Serine/threonine-protein kinase Chk1 (CHEK1), Gallus gallus [Q8AYC9]

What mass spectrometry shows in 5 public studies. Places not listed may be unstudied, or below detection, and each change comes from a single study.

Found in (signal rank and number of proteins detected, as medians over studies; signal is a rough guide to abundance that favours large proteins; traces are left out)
- DT40 cells: rank 1000 of 5100 (2 studies, 900 to 1200)
- bursa of Fabricius (Gallus gallus with Reticuloendotheliosis virus): rank 2000 of 5600 (1 study)
- midbrain: rank 3500 of 5800 (1 study)

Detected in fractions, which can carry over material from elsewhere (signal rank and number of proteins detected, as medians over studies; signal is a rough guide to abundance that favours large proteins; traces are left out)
- DT40 cells, chromatin: rank 610 of 4200 (1 study)

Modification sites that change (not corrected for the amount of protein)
- S280 phosphorylation (Q8AYC9): diapause (cold storage at 16 °C for about a week) vs fresh [chicken embryos (blastoderm)]: 1.3x lower (n=3)